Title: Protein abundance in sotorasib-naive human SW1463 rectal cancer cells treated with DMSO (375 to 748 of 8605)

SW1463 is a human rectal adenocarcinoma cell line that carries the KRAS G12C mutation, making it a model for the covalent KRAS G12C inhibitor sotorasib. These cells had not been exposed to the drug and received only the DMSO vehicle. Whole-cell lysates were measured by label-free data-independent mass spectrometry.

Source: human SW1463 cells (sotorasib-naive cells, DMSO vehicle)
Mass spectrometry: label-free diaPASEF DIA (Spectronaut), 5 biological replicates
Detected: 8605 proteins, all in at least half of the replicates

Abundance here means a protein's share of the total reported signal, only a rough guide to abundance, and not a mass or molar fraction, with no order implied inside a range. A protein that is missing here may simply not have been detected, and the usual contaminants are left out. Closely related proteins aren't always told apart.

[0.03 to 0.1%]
AARS1 (Alanine--tRNA ligase, cytoplasmic); ABHD11 (sn-1-specific diacylglycerol lipase ABHD11); ACADM (Medium-chain specific acyl-CoA dehydrogenase, mitochondrial); ACADVL (Very long-chain specific acyl-CoA dehydrogenase, mitochondrial); ACAT1 (Acetyl-CoA acetyltransferase, mitochondrial); ACAT2 (Acetyl-CoA acetyltransferase, cytosolic); ACTL6A (Actin-like protein 6A); ACY1 (Aminoacylase-1); AIFM1 (Apoptosis-inducing factor 1, mitochondrial); AK3 (GTP:AMP phosphotransferase AK3, mitochondrial); AKR1B10 (Aldo-keto reductase family 1 member B10); ALDH18A1 (Delta-1-pyrroline-5-carboxylate synthase); ALDH1A1 (Aldehyde dehydrogenase 1A1); ALDH1A3 (Retinaldehyde dehydrogenase 3); ALDH3A2 (Aldehyde dehydrogenase family 3 member A2); ALDH4A1 (Delta-1-pyrroline-5-carboxylate dehydrogenase, mitochondrial); ANP32B (Acidic leucine-rich nuclear phosphoprotein 32 family member B); ANXA13 (Annexin A13); APEH (Acylamino-acid-releasing enzyme); API5 (Apoptosis inhibitor 5); ARF4 (ADP-ribosylation factor 4); ARHGDIA (Rho GDP-dissociation inhibitor 1).
ATP5F1C (ATP synthase F(1) complex subunit gamma, mitochondrial); ATP5F1E/ATP5F1EP2 (ATP synthase F(1) complex subunit epsilon, mitochondrial); BTF3 (Transcription factor BTF3); C1QBP (Complement component 1 Q subcomponent-binding protein, mitochondrial); CACYBP (Calcyclin-binding protein); CAND1 (Cullin-associated NEDD8-dissociated protein 1); CAP1 (Adenylyl cyclase-associated protein 1); CAPZB (F-actin-capping protein subunit beta); CDC42 (Cell division control protein 42 homolog); CES2 (Cocaine esterase); CLNS1A (Methylosome subunit pICln); CMPK1 (UMP-CMP kinase); CNPY2 (Protein canopy homolog 2); COPB2 (Coatomer subunit beta'); COPG1 (Coatomer subunit gamma-1); CORO1A (Coronin-1A); COX5A (Cytochrome c oxidase subunit 5A, mitochondrial); COX5B (Cytochrome c oxidase subunit 5B, mitochondrial); CTNNA1 (Catenin alpha-1); CTNND1 (Catenin delta-1); CYC1 (Cytochrome c1, heme protein, mitochondrial); DDC (Aromatic-L-amino-acid decarboxylase).
DDX1 (ATP-dependent RNA helicase DDX1); DDX3X (ATP-dependent RNA helicase DDX3X); DECR1 (2,4-dienoyl-CoA reductase [(3E)-enoyl-CoA-producing], mitochondrial); DHCR7 (7-dehydrocholesterol reductase); DHX15 (ATP-dependent RNA helicase DHX15); DLD (Dihydrolipoyl dehydrogenase, mitochondrial); DNAJC3 (DnaJ homolog subfamily C member 3); DPEP1 (Dipeptidase 1); DPH5 (Diphthine methyl ester synthase); DPP4 (Dipeptidyl peptidase 4); DSP (Desmoplakin); DYNLRB1 (Dynein light chain roadblock-type 1); ECHDC1 (Ethylmalonyl-CoA decarboxylase); ECHS1 (Enoyl-CoA hydratase, mitochondrial); EIF3A (Eukaryotic translation initiation factor 3 subunit A); EIF3CL/EIF3C (Eukaryotic translation initiation factor 3 subunit C-like protein); EIF3E (Eukaryotic translation initiation factor 3 subunit E); EIF3G (Eukaryotic translation initiation factor 3 subunit G); EIF3I (Eukaryotic translation initiation factor 3 subunit I); EIF4A3 (Eukaryotic initiation factor 4A-III); EIF4B (Eukaryotic translation initiation factor 4B); EIF4G1 (Eukaryotic translation initiation factor 4 gamma 1).
EPHA2 (Ephrin type-A receptor 2); EPRS1 (Bifunctional glutamate/proline--tRNA ligase); ERP29 (Endoplasmic reticulum resident protein 29); ERP44 (Endoplasmic reticulum resident protein 44); ETF1 (Eukaryotic peptide chain release factor subunit 1); ETFA (Electron transfer flavoprotein subunit alpha, mitochondrial); FABP1 (Fatty acid-binding protein, liver); FADS2 (Acyl-CoA 6-desaturase); FBL (rRNA 2'-O-methyltransferase fibrillarin); FUBP1 (Far upstream element-binding protein 1); GFM1 (Elongation factor G, mitochondrial); GGCT (Gamma-glutamylcyclotransferase); GLS (Glutaminase kidney isoform, mitochondrial); GNB2 (Guanine nucleotide-binding protein G(I)/G(S)/G(T) subunit beta-2); GNPDA1 (Glucosamine-6-phosphate deaminase 1); HADHA (Trifunctional enzyme subunit alpha, mitochondrial); HADHB (Trifunctional enzyme subunit beta, mitochondrial); HINT1 (Adenosine 5'-monophosphoramidase HINT1); HLA-A (HLA class I histocompatibility antigen, A alpha chain); HM13 (Signal peptide peptidase); HMGB2 (High mobility group protein B2); HNRNPA3 (Heterogeneous nuclear ribonucleoprotein A3).
HNRNPH3 (Heterogeneous nuclear ribonucleoprotein H3); HNRNPM (Heterogeneous nuclear ribonucleoprotein M); HSPA1L (Heat shock 70 kDa protein 1-like); HTATIP2 (Protein HTATIP2); IDE (Insulin degrading enzyme); IDI1 (Isopentenyl-diphosphate Delta-isomerase 1); IMMT (MICOS complex subunit MIC60); IMPDH (Inosine-5'-monophosphate dehydrogenase); JUP (Junction plakoglobin); KARS1 (Lysine--tRNA ligase); KHDRBS1 (KH domain-containing, RNA-binding, signal transduction-associated protein 1); KHSRP (Far upstream element-binding protein 2); KIF5B (Kinesin-1 heavy chain); LBR (Delta(14)-sterol reductase LBR); LIMA1 (LIM domain and actin-binding protein 1); LMAN2 (Vesicular integral-membrane protein VIP36); LMNB1 (Lamin-B1); LMNB2 (Lamin-B2); LONP1 (Lon protease homolog, mitochondrial); MAPRE1 (Microtubule-associated protein RP/EB family member 1); MAT2A (S-adenosylmethionine synthase isoform type-2); MAT2B (Methionine adenosyltransferase 2 subunit beta).
MATR3 (Matrin-3); MCM3 (DNA replication licensing factor MCM3); ME2 (NAD-dependent malic enzyme, mitochondrial); MGST2 (Microsomal glutathione S-transferase 2); MGST3 (Glutathione S-transferase 3, mitochondrial); MIF (Macrophage migration inhibitory factor); MKKS (Alternative protein MKKS); MLEC (Malectin); MOB4 (MOB-like protein phocein); MTCH2 (Mitochondrial carrier homolog 2); MTDH (Protein LYRIC); MTHFD1L (formate--tetrahydrofolate ligase); MVP (Major vault protein); MYH14 (Myosin-14); MYH4 (Myosin-4); NACA (Nascent polypeptide-associated complex subunit alpha, muscle-specific form); NAMPT (Nicotinamide phosphoribosyltransferase); NANS (N-acetylneuraminate-9-phosphate synthase); NAP1L4 (Nucleosome assembly protein 1-like 4); NASP (Nuclear autoantigenic sperm protein); NIT2 (Omega-amidase NIT2); NNT (NAD(P) transhydrogenase, mitochondrial).
NOP2 (28S rRNA (cytosine(4447)-C(5))-methyltransferase); NUDT21 (Cleavage and polyadenylation specificity factor subunit 5); NUTF2 (Nuclear transport factor 2); OGDH (2-oxoglutarate dehydrogenase complex component E1); OLA1 (Obg-like ATPase 1); OTC (Ornithine transcarbamylase, mitochondrial); PCCB (Propionyl-CoA carboxylase beta chain, mitochondrial); PDHA1 (Pyruvate dehydrogenase E1 component subunit alpha, somatic form, mitochondrial); PDHB (Pyruvate dehydrogenase E1 component subunit beta, mitochondrial); PFKL (ATP-dependent 6-phosphofructokinase, liver type); PLCB3 (1-phosphatidylinositol 4,5-bisphosphate phosphodiesterase beta-3); PLEC (Plectin); PNP (Purine nucleoside phosphorylase); POR (NADPH--cytochrome P450 reductase); PPA1 (Inorganic pyrophosphatase); PRDX3 (Thioredoxin-dependent peroxide reductase, mitochondrial); PREP (Prolyl endopeptidase); PRKCSH (Glucosidase 2 subunit beta); PRPF19 (Pre-mRNA-processing factor 19); PRPF8 (Pre-mRNA-processing-splicing factor 8); PSMA2 (Proteasome subunit alpha type-2); PSMB3 (Proteasome subunit beta type-3).
PSMB4 (Proteasome subunit beta type-4); PSMB6 (Proteasome subunit beta type-6); PSMC1 (26S proteasome regulatory subunit 4); PSMC2 (26S proteasome regulatory subunit 7); PSMC3 (26S proteasome regulatory subunit 6A); PSMD1 (26S proteasome non-ATPase regulatory subunit 1); PSMD8 (26S proteasome non-ATPase regulatory subunit 8); PSME1 (Proteasome activator complex subunit 1); PTMS (Parathymosin); RAB10 (Ras-related protein Rab-10); RAB11B (Ras-related protein Rab-11B); RAC1 (Ras-related C3 botulinum toxin substrate 1); RDX (Radixin); RPL10 (Large ribosomal subunit protein uL16); RPL17 (Large ribosomal subunit protein uL22); RPL19 (Large ribosomal subunit protein eL19); RPL21 (Large ribosomal subunit protein eL21); RPL22 (Large ribosomal subunit protein eL22); RPL24 (Large ribosomal subunit protein eL24); RPL27 (Large ribosomal subunit protein eL27); RPL27A (Large ribosomal subunit protein uL15); RPL28 (Large ribosomal subunit protein eL28).
RPL34 (Large ribosomal subunit protein eL34); RPL35 (Large ribosomal subunit protein uL29); RPL38 (Large ribosomal subunit protein eL38); RPL4 (Large ribosomal subunit protein uL4); RPL8 (Large ribosomal subunit protein uL2); RPS14 (Small ribosomal subunit protein uS11); RPS15A (Small ribosomal subunit protein uS8); RUVBL1 (RuvB-like 1); RUVBL2 (RuvB-like 2); S100A11 (Protein S100-A11); SAR1B (Small COPII coat GTPase SAR1B); SARS1 (Serine--tRNA ligase, cytoplasmic); SDHA (Succinate dehydrogenase [ubiquinone] flavoprotein subunit, mitochondrial); SEC61B (Protein transport protein Sec61 subunit beta); SERPINB6 (Serpin B6); SF3B3 (Splicing factor 3B subunit 3); SFN (14-3-3 protein sigma); SFPQ (Splicing factor proline and glutamine rich); SFXN1 (Sideroflexin-1); SH3BGRL3 (SH3 domain-binding glutamic acid-rich-like protein 3); SLC1A5 (Neutral amino acid transporter B(0)); SLC25A13 (Electrogenic aspartate/glutamate antiporter SLC25A13, mitochondrial).
SLC25A6 (ADP/ATP translocase 3); SLC3A2 (Amino acid transporter heavy chain SLC3A2); SNRNP200 (U5 small nuclear ribonucleoprotein 200 kDa helicase); SNRPD3 (Small nuclear ribonucleoprotein Sm D3); SNRPE (Small nuclear ribonucleoprotein E); SRPRB (Signal recognition particle receptor subunit beta); SRSF1 (Serine/arginine-rich splicing factor 1); SRSF7 (Serine/arginine-rich splicing factor 7); SSR1 (Translocon-associated protein subunit alpha); SSR4 (Translocon-associated protein subunit delta); ST13 (Hsc70-interacting protein); STRAP (Serine-threonine kinase receptor-associated protein); SUCLA2 (Succinate--CoA ligase [ADP-forming] subunit beta, mitochondrial); TAGLN2 (Transgelin-2); TM9SF2 (Transmembrane 9 superfamily member 2); TMCO1 (Calcium load-activated calcium channel); TMED9 (Transmembrane emp24 domain-containing protein 9); TMEM245 (Transmembrane protein 245); TMEM33 (Transmembrane protein 33); TMPO (Lamina-associated polypeptide 2, isoforms beta/gamma); TOMM70 (Mitochondrial import receptor subunit TOM70); TOP1 (DNA topoisomerase 1).
TOP1MT (DNA topoisomerase I, mitochondrial); TPM4 (Tropomyosin alpha-4 chain); TPT1 (Translationally-controlled tumor protein); TRIM28 (Transcription intermediary factor 1-beta); TST (Thiosulfate sulfurtransferase); TUBB4A (Tubulin beta-4A chain); TWF1 (Twinfilin-1); TXNDC5 (Thioredoxin domain-containing protein 5); U2AF2 (Splicing factor U2AF 65 kDa subunit); UBE2N (Ubiquitin-conjugating enzyme E2 N); UCHL3 (Ubiquitin carboxyl-terminal hydrolase isozyme L3); UFM1 (Ubiquitin-fold modifier 1); UGGT1 (UDP-glucose:glycoprotein glucosyltransferase 1); UGP2 (UTP--glucose-1-phosphate uridylyltransferase); UQCRC1 (Cytochrome b-c1 complex subunit 1, mitochondrial); UQCRFS1 (Cytochrome b-c1 complex subunit Rieske, mitochondrial); USP5 (Ubiquitin carboxyl-terminal hydrolase 5); VCL (Vinculin); VPS35 (Vacuolar protein sorting-associated protein 35); WRNIP1 (ATPase WRNIP1); XRCC6 (X-ray repair cross-complementing protein 6); YBX1 (Y-box-binding protein 1).

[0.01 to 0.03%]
A0A494C0F3 (EXPERA domain-containing protein); ABCE1 (ATP-binding cassette sub-family E member 1); ACO2 (Aconitate hydratase, mitochondrial); ACOT7 (Cytosolic acyl coenzyme A thioester hydrolase); ACTR1A (Alpha-centractin); ACTR3 (Actin-related protein 3); AGMAT (Guanidino acid hydrolase, mitochondrial); AIMP1 (Aminoacyl tRNA synthase complex-interacting multifunctional protein 1); ALDOC (Fructose-bisphosphate aldolase C); ARPC5 (Actin-related protein 2/3 complex subunit 5).
ARPC5L (Actin-related protein 2/3 complex subunit 5-like protein); ATAD3B (ATPase family AAA domain-containing protein 3B); ATP5PB (ATP synthase peripheral stalk subunit b, mitochondrial); BCAP31 (B-cell receptor-associated protein 31); BRI3BP (BRI3-binding protein); BZW2 (eIF5-mimic protein 1); CAPNS1 (Calpain small subunit 1); CARS1 (Cysteine--tRNA ligase, cytoplasmic); CLUH (Clustered mitochondria protein homolog); CMBL (Carboxymethylenebutenolidase homolog).
COPB1 (Coatomer subunit beta); COPZ1 (Coatomer subunit zeta-1); CORO1B (Coronin-1B); CPNE1 (Copine-1); CPNE3 (Copine-3); CPSF7 (Cleavage and polyadenylation specificity factor subunit 7); CPT1A (Carnitine O-palmitoyltransferase 1, liver isoform); CYB5B (Cytochrome b5 type B); DDX21 (Nucleolar RNA helicase 2); DEK (DEK oncogene (DNA binding), isoform CRA_b).
DIS3 (Exosome complex exonuclease RRP44); DLAT (Dihydrolipoyllysine-residue acetyltransferase component of pyruvate dehydrogenase complex, mitochondrial); DNAJA3 (DnaJ homolog subfamily A member 3, mitochondrial); DNAJB11 (DnaJ homolog subfamily B member 11); EEF1E1 (Eukaryotic translation elongation factor 1 epsilon-1); EIF2A (Eukaryotic translation initiation factor 2A); EIF3F (Eukaryotic translation initiation factor 3 subunit F); EIF4G2 (Eukaryotic translation initiation factor 4 gamma 2); ELOB (Elongin-B); EML4 (Echinoderm microtubule-associated protein-like 4).
ENO3 (Beta-enolase); EPCAM (Epithelial cell adhesion molecule); ESYT1 (Extended synaptotagmin-1); FEN1 (Flap endonuclease 1); FUBP3 (Far upstream element-binding protein 3); FUS (RNA-binding protein FUS); GLRX3 (Glutaredoxin-3); GLUD1 (Glutamate dehydrogenase 1, mitochondrial); GMDS (GDP-mannose 4,6 dehydratase); GRHPR (Glyoxylate reductase/hydroxypyruvate reductase).
GSTM3 (Glutathione S-transferase Mu 3); H2AX (Histone H2AX); HINT2 (Adenosine 5'-monophosphoramidase HINT2); HNRNPA0 (Heterogeneous nuclear ribonucleoprotein A0); HRH4 (Histamine H4 receptor); IARS2 (Isoleucine--tRNA ligase, mitochondrial); IPO4 (Importin-4); ISOC1 (Isochorismatase domain-containing protein 1); ITGA2 (Integrin alpha-2); LASP1 (LIM and SH3 domain protein 1).
LRRC47 (Leucine-rich repeat-containing protein 47); LTA4H (Leukotriene A-4 hydrolase); MACC1 (Metastasis-associated in colon cancer protein 1); MCCC2 (Methylcrotonoyl-CoA carboxylase beta chain, mitochondrial); MCM2 (DNA replication licensing factor MCM2); MCM5 (DNA replication licensing factor MCM5); MCM7 (DNA replication licensing factor MCM7); MPST (3-mercaptopyruvate sulfurtransferase); MTHFD2 (Bifunctional methylenetetrahydrofolate dehydrogenase/cyclohydrolase, mitochondrial); MYDGF (Myeloid-derived growth factor).
NARS1 (Asparagine--tRNA ligase, cytoplasmic); NOLC1 (Nucleolar and coiled-body phosphoprotein 1); NSF (Vesicle-fusing ATPase); NSFL1C (NSFL1 cofactor p47); PAPSS2 (Bifunctional 3'-phosphoadenosine 5'-phosphosulfate synthase 2); PDCD10 (Programmed cell death protein 10); PEDS1-UBE2V1 (HCG2044781); PGLS (6-phosphogluconolactonase); PGM2 (Phosphopentomutase); PKP3 (Plakophilin-3).
PLOD3 (Multifunctional procollagen lysine hydroxylase and glycosyltransferase LH3); PNPT1 (Polyribonucleotide nucleotidyltransferase 1, mitochondrial); PPM1G (Protein phosphatase 1G); PPP1CA (Serine/threonine-protein phosphatase PP1-alpha catalytic subunit); PROCR (Endothelial protein C receptor); PSMA4 (Proteasome subunit alpha type-4); PSMA6 (Proteasome subunit alpha type-6); PSMB5 (Proteasome subunit beta type-5); PSMB8 (Proteasome subunit beta type-8); PSMC4 (26S proteasome regulatory subunit 6B).
PSMD14 (26S proteasome non-ATPase regulatory subunit 14); PSPH (Phosphoserine phosphatase); PTGES3 (Prostaglandin E synthase 3); PUF60 (Poly(U)-binding-splicing factor PUF60); QARS1 (Glutamine--tRNA ligase); RARS1 (Arginine--tRNA ligase, cytoplasmic); RCC1 (Regulator of chromosome condensation); REEP6 (Receptor expression-enhancing protein 6); RHOA (Transforming protein RhoA); RPL13A (Large ribosomal subunit protein uL13).
RPL35A (Large ribosomal subunit protein eL33); RPL36AL (Ribosomal protein eL42-like); RPS12 (Small ribosomal subunit protein eS12); RPS15 (Small ribosomal subunit protein uS19); RPS21 (Small ribosomal subunit protein eS21); RPS24 (Small ribosomal subunit protein eS24); RRBP1 (Ribosome-binding protein 1); SEPTIN2 (Septin-2); SF3B1 (Splicing factor 3B subunit 1); SLC25A10 (Mitochondrial dicarboxylate carrier).
SLC25A11 (Mitochondrial 2-oxoglutarate/malate carrier protein); SMC1A (Structural maintenance of chromosomes protein 1A); SNRPA (U1 small nuclear ribonucleoprotein A); SNRPA1 (U2 small nuclear ribonucleoprotein A'); SQSTM1 (Sequestosome-1); STARD10 (START domain-containing protein 10); SUCLG2 (Succinate--CoA ligase [GDP-forming] subunit beta, mitochondrial); TBC1D4 (TBC1 domain family member 4); TBCA (Tubulin-specific chaperone A); TFG (Protein TFG).
TPP2 (Tripeptidyl-peptidase 2); TRA2B (Transformer-2 protein homolog beta); TRIP13 (Pachytene checkpoint protein 2 homolog); U2AF1 (Splicing factor U2AF 35 kDa subunit); UGT1A10 (UDP-glucuronosyltransferase 1A10); UPF1 (Regulator of nonsense transcripts 1); USP14 (Ubiquitin carboxyl-terminal hydrolase 14); VDAC3 (Non-selective voltage-gated ion channel VDAC3); XPNPEP1 (Xaa-Pro aminopeptidase 1); XPO1 (Exportin-1).
YARS1 (Tyrosine--tRNA ligase, cytoplasmic); YWHAG (14-3-3 protein gamma).